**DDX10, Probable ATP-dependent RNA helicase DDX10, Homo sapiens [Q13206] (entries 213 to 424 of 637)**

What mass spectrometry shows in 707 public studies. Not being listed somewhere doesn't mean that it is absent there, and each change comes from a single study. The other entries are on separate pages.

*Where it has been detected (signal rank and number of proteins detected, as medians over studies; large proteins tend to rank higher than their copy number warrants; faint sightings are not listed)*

renal proximal tubular epithelial cells (Homo sapiens with BK polyomavirus): #2800 of 7500 (1 study)
OPM-2 cells: #2900 of 8100 (1 study)
C1R cells: #1500 of 2200 (1 study)
HaCaT cells: #2900 of 8400 (3 studies, 2600 to 3200)
CD4+ T cells: #2800 of 7700 (2 studies, 1200 to 4400)
Expi293F cells: #1900 of 3400 (1 study)
OCI-AML5 cells: #2500 of 5900 (1 study)
Huh1 cells: #2500 of 5900 (2 studies, 2300 to 2600)
SW1990 cells: #2700 of 7000 (1 study)
Merkel cell carcinoma xenograft tumor (Homo sapiens with Mus musculus): #3300 of 11000 (1 study)
HEK293 Flp-In cells: #3000 of 8400 (1 study)
T47D cells: #2500 of 5900 (3 studies, 960 to 3900)
A549-hACE2 cells (Homo sapiens with Severe acute respiratory syndrome coronavirus 2): #2700 of 6700 (1 study)
Ewing sarcoma cells: #2800 of 7300 (1 study)
EOL-1 cells: #2500 of 5900 (1 study)
U1 cells (Homo sapiens with Human immunodeficiency virus 1): #2600 of 6400 (1 study)
A549 cells (Homo sapiens with Severe acute respiratory syndrome coronavirus 2): #2500 of 6000 (2 studies, 2100 to 3000)
MCF7 and T47D cells: #2800 of 7400 (1 study)
dermal microvascular endothelial cells: #2700 of 6700 (2 studies, 2300 to 3100)
PC-3 cells: #2900 of 7500 (4 studies, 2500 to 3700)
T-ALL cells: #2900 of 7500 (1 study)
ML-2 cells: #2500 of 5800 (1 study)
OE33 cells: #2200 of 4600 (2 studies, 2100 to 2400)
Mast97 cells: #3100 of 8700 (1 study)
Mono-Mac-6 cells: #2600 of 6000 (1 study)
urothelial cells (Homo sapiens with BK polyomavirus): #2900 of 7500 (1 study)
HEK293T cells (Homo sapiens with Severe acute respiratory syndrome coronavirus 2): #2400 of 5200 (1 study)
MM.1S cells: #2500 of 5600 (8 studies, middle half 2100 to 3000)
LNCaP cells: #2700 of 6500 (4 studies, 2400 to 3400)
A549-hACE2 cells: #2800 of 6700 (1 study)
Caco-2 cells: #2400 of 5200 (5 studies, 1000 to 3200)
SUIT-2 cells: #1700 of 2500 (1 study)
urothelial cells: #2900 of 7500 (1 study)
DLD-1 cells: #2300 of 4600 (7 studies, 1500 to 3000)
SK-OV-3 cells: #2300 of 4400 (2 studies, 2200 to 2300)
A2780 cells: #2900 of 7300 (3 studies, 2200 to 3700)
lung: #3400 of 9800 (2 studies, 2600 to 4100)
A549 cells: #2800 of 6500 (22 studies, middle half 2200 to 3500)
OVCAR-3 cells: #3200 of 8700 (2 studies, 2900 to 3400)
HUVEC-CS cells: #2600 of 5900 (1 study)
Patu-T cells: #1800 of 2800 (1 study)
T-REx-293 cells: #2900 of 7100 (2 studies, 2800 to 3000)
SKOV3-IP1 cells: #2700 of 6300 (1 study)
MOLM-13 cells: #2600 of 5800 (3 studies, 2400 to 2800)
SK-N-BE(2)-C cells: #2400 of 4700 (1 study)
THP-1 macrophages: #2600 of 5600 (3 studies, 1400 to 3800)
HPAC cells: #2700 of 6100 (1 study)
22Rv1 cells: #2500 of 5200 (5 studies, 1900 to 2800)
A549 cells (Homo sapiens with Influenza B virus): #2600 of 5300 (1 study)
SK-HEP-1 cells: #2100 of 3600 (1 study)
U-87 MG cells: #3100 of 7900 (2 studies, 3100 to 3200)
hESC-derived organoids: #3000 of 7200 (1 study)
PNT1A cells: #2600 of 5300 (1 study)
OCI-AML3 cells: #2300 of 4300 (3 studies, 1400 to 2400)
A-498 cells: #3100 of 7400 (1 study)
low-grade serous ovarian carcinoma cell lines: #2600 of 5500 (1 study)
SEM cells: #3200 of 8100 (1 study)
naive pluripotent stem cells: #2400 of 4300 (1 study)
pericytes: #2900 of 6500 (1 study)
THP-1 cells (Homo sapiens with Semliki Forest virus): #2600 of 4900 (1 study)
ECRF24 cells: #2100 of 3300 (1 study)
LPS141 cells: #3000 of 6600 (1 study)
CD34+ hematopoietic stem/progenitor cells: #3100 of 7000 (1 study)
COR-L24 cells: #3400 of 8500 (1 study)
P12-ICHIKAWA cells: #2100 of 3300 (1 study)
HPNE cells: #2600 of 4900 (1 study)
CCRF-CEM cells: #2200 of 3600 (1 study)
LGG275 astrocytoma cells: #2700 of 5300 (1 study)
cerebral organoids: #3100 of 6800 (5 studies, 2600 to 3400)
NB1 cells: #3400 of 8300 (2 studies, 2700 to 4100)
SUP-T1 cells: #2100 of 3100 (1 study)
A375 cells: #3000 of 6200 (10 studies, middle half 2300 to 3300)
MV4-11 cells: #3200 of 7000 (4 studies, 2400 to 3900)
NCI-H660 cells: #3700 of 9500 (1 study)
HBEC3-KT cells: #2600 of 4600 (1 study)
lentoid bodies: #3600 of 8700 (1 study)
C3A cells: #2300 of 3400 (1 study)
colon cancer cells: #3000 of 6100 (1 study)
OV81.2 cells: #3300 of 7200 (1 study)
MelJuSo cells: #3200 of 6700 (1 study)
aortic smooth muscle cells: #2800 of 5300 (1 study)
Burkitt lymphoma tumor: #2700 of 4900 (1 study)
VCaP cells: #3100 of 6300 (2 studies, 2600 to 3700)
RPTEC/TERT1 cells: #2500 of 4000 (1 study)
T cells: #2500 of 4000 (3 studies, 2000 to 3300)
NBL-S cells: #2500 of 3900 (1 study)
iPSC-derived myoblasts: #3000 of 5700 (1 study)
VL-17A cells: #3100 of 6100 (1 study)
HUVEC: #3700 of 8500 (3 studies, 3500 to 5200)
ACHN cells: #2300 of 3400 (1 study)
pericytes (Homo sapiens with Human immunodeficiency virus 1 with Severe acute respiratory syndrome coronavirus 2): #3200 of 6500 (1 study)
iPSC-derived neuronal cells: #3500 of 7600 (1 study)
JHOC-5 cells: #3400 of 6900 (2 studies)
HLE-B3 cells: #2800 of 4600 (1 study)
leukemic stem/progenitor cells: #3600 of 7800 (1 study)
HaCaT cells (Homo sapiens with Human alphaherpesvirus 1): #3100 of 5800 (1 study)
liver sinusoidal endothelial cells: #3400 of 6800 (1 study)
SaOS-2 cells: #3400 of 7000 (1 study)
HFF-1 cells (Homo sapiens with Human betaherpesvirus 5): #2900 of 5100 (1 study)
EBC-1 cells: #3500 of 7100 (1 study)
pericytes (Homo sapiens with Severe acute respiratory syndrome coronavirus 2): #3300 of 6500 (1 study)
AGS cells: #3300 of 6500 (2 studies, 3200 to 3400)
H4 cells: #3000 of 5100 (1 study)
lymphoma cell lines: #4000 of 9100 (1 study)
BJ-5ta cells: #3400 of 6400 (1 study)
IGROV1 cells: #3000 of 5200 (1 study)
NCI-H2030 cells: #3200 of 5600 (2 studies, 3000 to 3400)
C-28/I2 cells: #2600 of 3800 (1 study)
peripheral blood AML blasts: #3200 of 5500 (1 study)
N/TERT keratinocytes: #2900 of 4700 (1 study)
retinal pigment epithelium: #3600 of 7100 (1 study)
QBI-293 cells: #3600 of 7000 (1 study)
HPAF-II cells: #3100 of 4900 (1 study)
DU145 cells: #3500 of 6200 (2 studies, 2800 to 4100)
KM12SM cells: #3600 of 6700 (1 study)
mesangial cells: #3700 of 6800 (1 study)
neural progenitor cells: #3800 of 7300 (3 studies, 3100 to 4300)
iPSC-derived neural cells: #4100 of 8300 (1 study)
Capan-2 cells: #3200 of 4900 (1 study)
BT40 cells: #3100 of 4600 (1 study)
Ishikawa cells: #3700 of 6800 (1 study)
liver metastasis: #3800 of 7000 (1 study)
astrocytes (Homo sapiens with Human immunodeficiency virus 1 with Severe acute respiratory syndrome coronavirus 2): #3400 of 5600 (1 study)
Huh7 xenograft tumor (Homo sapiens with Mus musculus): #3000 of 4400 (1 study)
valve interstitial cells: #3900 of 7600 (1 study)
peripheral blood leukemia cells: #3400 of 5600 (3 studies, 3000 to 3600)
DAOY cells: #3800 of 7000 (1 study)
metastatic pancreatic ductal adenocarcinoma tumor: #3800 of 7000 (1 study)
breast: #3500 of 5900 (1 study)
143B cells: #3100 of 4500 (1 study)
bone marrow plasma cells: #3500 of 5900 (1 study)
A375R cells: #3400 of 5600 (1 study)
cancer-associated fibroblasts: #3800 of 6700 (2 studies, 2900 to 4700)
NT2-D1 cells: #3200 of 4800 (1 study)
HFF-1 cells: #3900 of 7200 (2 studies, 3000 to 4900)
luminal progenitor cells: #3600 of 5800 (1 study)
iPSC-derived midbrain progenitor cells: #3800 of 6700 (1 study)
KM12C cells: #3900 of 6800 (1 study)
breast tumor: #3200 of 4600 (1 study)
SK-MEL-239 cells: #3200 of 4700 (1 study)
LS174T cells: #3700 of 6000 (1 study)
SCaBER cells: #3500 of 5400 (1 study)
HFFF2 cells: #3900 of 6700 (1 study)
cortical organoids: #3700 of 6100 (1 study)
bladder cancer cell lines: #3300 of 4900 (1 study)
CD8+ CAR-T cells: #3800 of 6400 (1 study)
A549-ACE2 cells (Homo sapiens with Severe acute respiratory syndrome-related coronavirus): #3600 of 5700 (1 study)
mobilized peripheral blood CD34+ cells: #4400 of 8300 (1 study)
choroid plexus organoids: #3900 of 6300 (1 study)
midbrain organoids: #3900 of 6300 (1 study)
astrocytes: #3600 of 5600 (1 study)
astrocytes (Homo sapiens with Severe acute respiratory syndrome coronavirus 2): #3700 of 5600 (1 study)
adrenal gland: #4100 of 6900 (2 studies, 3800 to 4400)
foreskin fibroblasts: #4200 of 7200 (1 study)
colon organoids: #4300 of 7500 (1 study)
pancreas: #4000 of 6200 (1 study)
cultured adipocytes: #3900 of 6000 (1 study)
dermal fibroblasts: #4000 of 6200 (4 studies, 3100 to 4800)
KM12L4a cells: #3800 of 5600 (1 study)
cholangiocytes: #4400 of 7500 (1 study)
skin tumor: #4100 of 6500 (1 study)
induced neurons: #4500 of 7600 (3 studies, 4100 to 4500)
induced hepatocytes: #4000 of 5900 (1 study)
liver: #4300 of 6900 (2 studies, 4000 to 4600)
patient-derived tumoroids: #4200 of 6600 (1 study)
bone marrow mesenchymal stromal cells: #4000 of 5800 (1 study)
brain endothelial cells: #4800 of 8500 (1 study)
organotypic epidermis: #4300 of 6700 (1 study)
placenta barrier model: #4400 of 7000 (1 study)
iPSC-derived microglia: #4300 of 6700 (2 studies, 3900 to 4700)
GSC456 glioblastoma stem cells: #4400 of 7000 (1 study)
synovial membrane: #4400 of 7000 (1 study)
colorectal tumor: #4800 of 8000 (2 studies, 3400 to 6300)
iPSC-derived endothelial cells: #4400 of 6700 (1 study)
aortic endothelial cells: #5000 of 8600 (1 study)
kidney endothelial cells: #5000 of 8500 (1 study)
lung endothelial cells: #5000 of 8500 (1 study)
endothelial colony forming cells: #5000 of 8300 (1 study)
medulloblastoma: #5000 of 8200 (1 study)
medulloblastoma tumor: #5000 of 8300 (1 study)
prostate cancer organoids: #4700 of 7100 (1 study)
cardiac endothelial cells: #5300 of 8400 (1 study)
iPSC-derived astrocytes (Homo sapiens with JC polyomavirus): #5100 of 7600 (1 study)
blood outgrowth endothelial cells: #5600 of 8300 (1 study)
liver endothelial cells: #5700 of 8400 (1 study)
head and neck squamous cell carcinoma tumor: #6300 of 9200 (1 study)

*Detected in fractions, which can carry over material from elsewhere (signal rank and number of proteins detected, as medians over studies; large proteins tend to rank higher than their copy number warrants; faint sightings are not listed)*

HCT116 cells, nucleoli: #80 of 970 (1 study)
Huh7 cells, nucleus: #220 of 4200 (1 study)
RPE1 cells, chromatin: #260 of 4600 (1 study)
H1299 cells, nuclear inclusions: #250 of 3300 (1 study)
HEK293T cells, SEC61b-positive ER membrane vesicles: #210 of 1700 (1 study)
HEK293 cells, chromatin: #360 of 4500 (1 study)
ARH-77 cells, cell surface: #340 of 2500 (1 study)
RPMI 8226 cells, cell surface: #430 of 3400 (1 study)
KBM-7 cells, chromatin: #450 of 3200 (1 study)
AMO-1 cells, cell surface: #410 of 2600 (1 study)
HEK293 cells, Sarkosyl-soluble fraction: #500 of 3300 (1 study)
KM12L4a cells, culture medium: #450 of 2700 (1 study)
U2OS cells, microtubule-enriched residue: #490 of 2800 (1 study)
U2OS cells, chromatin: #560 of 3600 (2 studies, 300 to 820)
naive pluripotent stem cells, chromatin: #780 of 5600 (1 study)
MDS-L cells, nucleus: #550 of 2400 (1 study)
U2OS cells, nucleus: #670 of 3100 (1 study)
fibroblasts, nucleus: #990 of 6600 (1 study)
fibroblasts, nucleus (Homo sapiens with Murine respirovirus): #1000 of 6600 (1 study)
HAP1 cells, nucleus: #660 of 2400 (1 study)
L363 cells, cell surface: #760 of 3000 (1 study)
BV-173 cells, cell surface: #730 of 2500 (1 study)
HCT116 cells, nucleus: #900 of 3700 (2 studies, 470 to 1300)
HEK293F cells, nucleus: #1100 of 5100 (1 study)
HEK293T cells, microsomes: #1300 of 6400 (1 study)
foreskin fibroblasts, nucleus: #1100 of 4500 (1 study)